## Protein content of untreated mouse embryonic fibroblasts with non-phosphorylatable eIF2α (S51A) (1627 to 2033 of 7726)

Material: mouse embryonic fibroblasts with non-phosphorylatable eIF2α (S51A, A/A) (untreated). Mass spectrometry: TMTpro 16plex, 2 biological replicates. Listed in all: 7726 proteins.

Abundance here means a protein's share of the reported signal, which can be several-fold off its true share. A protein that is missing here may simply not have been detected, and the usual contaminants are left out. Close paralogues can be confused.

| Gene | Share (ppm) |
| --- | --- |
| Rfc5 | 160 |
| Nup62 | 160 |
| Egfr | 160 |
| Map7d1 | 160 |
| Bag5 | 160 |
| Eif3f | 160 |
| Xrn1 | 160 |
| Lig3 | 160 |
| Akr1b8 | 160 |
| Noc3l | 160 |
| Acadm | 160 |
| Cisd2 | 160 |
| Ndufs2 | 160 |
| Tmtc3 | 160 |
| Tbl1x | 160 |
| Aimp2 | 160 |
| Dab2 | 160 |
| Prpsap1 | 160 |
| Tpd52 | 160 |
| Ptrh2 | 160 |
| Ctnnbl1 | 160 |
| Rad23a | 160 |
| Tacc1 | 160 |
| Smarce1 | 160 |
| Scpep1 | 160 |
| Abi1 | 160 |
| Pwp1 | 160 |
| Dhx8 | 160 |
| Washc5 | 160 |
| Sh3glb1 | 160 |
| Ndufa10 | 160 |
| Fam50a | 160 |
| Zmym4 | 160 |
| Nop16 | 160 |
| Idh3g | 160 |
| Spats2 | 160 |
| Skic2 | 160 |
| Abcc1 | 150 |
| Cobll1 | 150 |
| Ufl1 | 150 |
| Cryz | 150 |
| Gtf2f2 | 150 |
| Ano6 | 150 |
| Ciapin1 | 150 |
| Smc5 | 150 |
| Wiz | 150 |
| Syap1 | 150 |
| Mydgf | 150 |
| Srcap | 150 |
| Ddx52 | 150 |
| Pdcd6 | 150 |
| Dctn4 | 150 |
| Prkaca | 150 |
| Aip | 150 |
| Noc2l | 150 |
| Spcs2 | 150 |
| Ube3c | 150 |
| Vasp | 150 |
| Mycbp | 150 |
| Strn | 150 |
| Cdc23 | 150 |
| Hadh | 150 |
| Map2k3 | 150 |
| Snrpd3 | 150 |
| Slc27a4 | 150 |
| Crebbp | 150 |
| Rbbp4 | 150 |
| H1-5 | 150 |
| Actr10 | 150 |
| Tp53bp1 | 150 |
| Akt1 | 150 |
| Pelp1 | 150 |
| Wls | 150 |
| Cox6c | 150 |
| Prim2 | 150 |
| Dpm1 | 150 |
| Igf1r | 150 |
| Syne1 | 150 |
| Lman2 | 150 |
| Atp2b1 | 150 |
| Ensa | 150 |
| Cul4a | 150 |
| Ero1a | 150 |
| Pfkl | 150 |
| Slc12a7 | 150 |
| Lims1 | 150 |
| Ewsr1 | 150 |
| Blvra | 150 |
| Abcd3 | 150 |
| Tfg | 150 |
| Adrm1 | 150 |
| Snx4 | 150 |
| Chaf1b | 150 |
| Cope | 150 |
| Gtpbp1 | 150 |
| Mbd3 | 150 |
| Rtf1 | 150 |
| Dap3 | 150 |
| Cstf1 | 150 |
| Chaf1a | 150 |
| Eps15l1 | 150 |
| Apeh | 150 |
| Gpc4 | 150 |
| Vcam1 | 150 |
| Dbr1 | 150 |
| Cab39 | 150 |
| Qrich1 | 150 |
| Scaf11 | 150 |
| Bgn | 150 |
| Tfip11 | 150 |
| Bcas2 | 150 |
| Sltm | 150 |
| Denr | 150 |
| Specc1l | 150 |
| Inppl1 | 150 |
| Heatr5b | 150 |
| Zc3h18 | 150 |
| Golga2 | 150 |
| Znhit6 | 150 |
| Pcm1 | 150 |
| Pus10 | 150 |
| Nup54 | 150 |
| Polb | 150 |
| Gmfb | 150 |
| Acadl | 150 |
| Tmed2 | 150 |
| Ppp1r7 | 150 |
| Hmbs | 150 |
| Timeless | 150 |
| Osbp | 150 |
| Oxsr1 | 150 |
| Ubqln2 | 150 |
| Vapb | 150 |
| Pdcd5 | 150 |
| Enah | 150 |
| Acat2 | 150 |
| Flot2 | 150 |
| Med23 | 150 |
| Ptk7 | 150 |
| Upf2 | 150 |
| Nub1 | 150 |
| Cdk2 | 150 |
| Rbm6 | 150 |
| Qdpr | 150 |
| Ube2z | 150 |
| Galk1 | 150 |
| Pmpcb | 150 |
| Etfdh | 150 |
| Btaf1 | 150 |
| Oga | 150 |
| Cox5a | 140 |
| Psmg1 | 140 |
| Fam114a1 | 140 |
| Srsf11 | 140 |
| Nfix | 140 |
| Rfc3 | 140 |
| Oas3 | 140 |
| Mak16 | 140 |
| Mmp14 | 140 |
| Igf2bp2 | 140 |
| Tnpo2 | 140 |
| Rrs1 | 140 |
| Poldip3 | 140 |
| Pdia5 | 140 |
| Mtor | 140 |
| Cox5b | 140 |
| Parva | 140 |
| Mdc1 | 140 |
| Kank2 | 140 |
| Pdap1 | 140 |
| Uap1l1 | 140 |
| Hint1 | 140 |
| Acsl1 | 140 |
| Eci1 | 140 |
| Cpd | 140 |
| Trim33 | 140 |
| Sub1 | 140 |
| Wdr70 | 140 |
| Kif1b | 140 |
| Snx27 | 140 |
| Fhl3 | 140 |
| Rps26 | 140 |
| Twf1 | 140 |
| Hpf1 | 140 |
| Cpt2 | 140 |
| Vps35l | 140 |
| Dock5 | 140 |
| Sptlc2 | 140 |
| Fads2 | 140 |
| Psmb6 | 140 |
| Tex10 | 140 |
| Dlg1 | 140 |
| Casp8 | 140 |
| Tacc3 | 140 |
| Crkl | 140 |
| Dut | 140 |
| Ttc1 | 140 |
| Polr2c | 140 |
| Cd44 | 140 |
| Atp5mg | 140 |
| Sod2 | 140 |
| Scrib | 140 |
| Usp36 | 140 |
| Vwa5a | 140 |
| Svil | 140 |
| Pak1 | 140 |
| Vac14 | 140 |
| Ifi202a | 140 |
| Tnrc6b | 140 |
| Apmap | 140 |
| Pgrmc1 | 140 |
| Ppp4r2 | 140 |
| Wdr82 | 140 |
| Dazap1 | 140 |
| Smarcc2 | 140 |
| Psmb5 | 140 |
| Mrps27 | 140 |
| Incenp | 140 |
| Nt5c3a | 140 |
| Exoc2 | 140 |
| Safb | 140 |
| Ppm1b | 140 |
| Dus3l | 140 |
| Erbin | 140 |
| Basp1 | 140 |
| Sec62 | 140 |
| Mta1 | 140 |
| Afg3l1 | 140 |
| Ctbp1 | 140 |
| Aldh7a1 | 140 |
| Slc12a4 | 140 |
| Arfgap2 | 140 |
| Atp6v1e1 | 140 |
| Mms19 | 140 |
| Macroh2a1 | 140 |
| Emg1 | 140 |
| Ttc39b | 140 |
| Rcl1 | 140 |
| Eif4g3 | 140 |
| Ptgfrn | 140 |
| Ppme1 | 140 |
| Apobr | 140 |
| Ptpn1 | 140 |
| Mrpl1 | 140 |
| Tra2a | 140 |
| Rab11fip5 | 140 |
| Uchl3/Uchl4 | 140 |
| Ppp6c | 140 |
| Dnajb6 | 140 |
| Tdrd7 | 140 |
| Kdm3b | 140 |
| Luc7l2 | 140 |
| Tm9sf4 | 140 |
| Dcps | 140 |
| Arhgap35 | 140 |
| Mon2 | 140 |
| Tbcb | 140 |
| Carm1 | 140 |
| Srsf10 | 140 |
| Nucb2 | 140 |
| Rabep2 | 140 |
| Ubqln4 | 140 |
| Cpne1 | 140 |
| Arl8b | 140 |
| Srsf9 | 140 |
| Ddx54 | 140 |
| Cdk4 | 140 |
| Ppih | 140 |
| Cdk5rap2 | 140 |
| Ephx1 | 140 |
| Irgm1 | 140 |
| Ipo11 | 140 |
| Nsdhl | 130 |
| Fto | 130 |
| Mcu | 130 |
| Magi3 | 130 |
| Golga4 | 130 |
| Ppp4r1 | 130 |
| Eif2b2 | 130 |
| Lrrc8c | 130 |
| Rbpj | 130 |
| Pogz | 130 |
| Ttf2 | 130 |
| Map1a | 130 |
| Ccn2 | 130 |
| Gnl1 | 130 |
| Trmt1 | 130 |
| Brix1 | 130 |
| Bcat2 | 130 |
| Golph3 | 130 |
| Hmgb3 | 130 |
| Nhlrc2 | 130 |
| Ncapd3 | 130 |
| Swap70 | 130 |
| Smg1 | 130 |
| Stam2 | 130 |
| Ublcp1 | 130 |
| Hexim1 | 130 |
| Bpnt1 | 130 |
| Mnat1 | 130 |
| Mme | 130 |
| Cwc22 | 130 |
| Ifih1 | 130 |
| Maoa | 130 |
| Ppfia1 | 130 |
| Stxbp3 | 130 |
| Cbr1 | 130 |
| Nup88 | 130 |
| Ppie | 130 |
| Cmpk1 | 130 |
| Lrpap1 | 130 |
| Sec24a | 130 |
| Dcakd | 130 |
| Sik3 | 130 |
| Prune1 | 130 |
| Ankle2 | 130 |
| Pqbp1 | 130 |
| Trip10 | 130 |
| Cbx1 | 130 |
| Dynlt1 | 130 |
| Farsa | 130 |
| Ptpa | 130 |
| Arfgap1 | 130 |
| Vps26a | 130 |
| Atm | 130 |
| Wdr18 | 130 |
| Dohh | 130 |
| Hypk | 130 |
| Setd3 | 130 |
| Ndufa8 | 130 |
| Eif2b1 | 130 |
| Aurkb | 130 |
| Nap1l4 | 130 |
| Lrba | 130 |
| Mettl16 | 130 |
| Ppm1f | 130 |
| Taok1 | 130 |
| Atp1b3 | 130 |
| Ddx50 | 130 |
| Ctsz | 130 |
| Mrps9 | 130 |
| Rbms1 | 130 |
| Pus1 | 130 |
| Dnajc11 | 130 |
| Plcg1 | 130 |
| Dicer1 | 130 |
| Golim4 | 130 |
| Prkca | 130 |
| Wdr74 | 130 |
| Adprh | 130 |
| Ube2c | 130 |
| Fnbp1 | 130 |
| Ints7 | 130 |
| Psmd9 | 130 |
| Appl1 | 130 |
| Clpp | 130 |
| Chp1 | 130 |
| Edc3 | 130 |
| Htatsf1 | 130 |
| Pak1ip1 | 130 |
| Arpp19 | 130 |
| Usp48 | 130 |
| Fau | 130 |
| Akap1 | 130 |
| Syne3 | 130 |
| Mrpl12 | 130 |
| Pnkp | 130 |
| Snap23 | 130 |
| Znfx1 | 130 |
| Tubgcp3 | 130 |
| Cav1 | 130 |
| Gemin4 | 130 |
| Dpp9 | 130 |
| Csnk1a1 | 130 |
| Ptges3 | 130 |
| Snrpf | 130 |
| Fhod1 | 130 |
| Ash2l | 130 |
| Wdr12 | 130 |
| Itpa | 130 |
| Gatad2a | 130 |
| Cdh2 | 130 |
| Utp15 | 130 |
| Gfus | 130 |
| Lgals9 | 130 |
| Bub1b | 130 |
| Ranbp9 | 130 |
| Ist1 | 130 |
| Bcar1 | 130 |
| Anp32b | 120 |
| Vps13c | 120 |
| Anapc4 | 120 |
| Rbm10 | 120 |
| Cnot3 | 120 |
| Virma | 120 |
| Col6a1 | 120 |
| Copz1 | 120 |
| Eif3k | 120 |
| Ptbp2 | 120 |
| Ppil4 | 120 |
| Snrpa | 120 |
| Naxe | 120 |
| Ykt6 | 120 |
| Anapc5 | 120 |
| Abcf3 | 120 |
| Exoc3 | 120 |
| Gclm | 120 |